Citrobacter rodentium gnd 6-phosphogluconate dehydrogenase, decarboxylating [D2TQI4]

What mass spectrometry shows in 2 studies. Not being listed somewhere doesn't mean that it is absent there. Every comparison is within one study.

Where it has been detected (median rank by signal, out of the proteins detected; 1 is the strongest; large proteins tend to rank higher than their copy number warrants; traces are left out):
colon epithelium (Mus musculus with Citrobacter rodentium) | no. 3300 of 6300 (1 study)

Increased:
wild-type C. rodentium-attached cells (6 dpi) vs uninfected, in EpCAM+ colonic epithelial cells sorted from distal colon of C57BL/6 mice: 26-fold (n=3)
CRM12 C. rodentium-attached cells (6 dpi) vs uninfected, in EpCAM+ colonic epithelial cells sorted from distal colon of C57BL/6 mice: 8.5-fold (n=3)
C. rodentium-attached vs non-attached cells, wild-type infection at 6 dpi, in EpCAM+ colonic epithelial cells sorted from distal colon of C57BL/6 mice: 12-fold (n=3)
C. rodentium-attached vs non-attached cells, CRM12 infection at 6 dpi, in EpCAM+ colonic epithelial cells sorted from distal colon of C57BL/6 mice: 4.3-fold (n=3)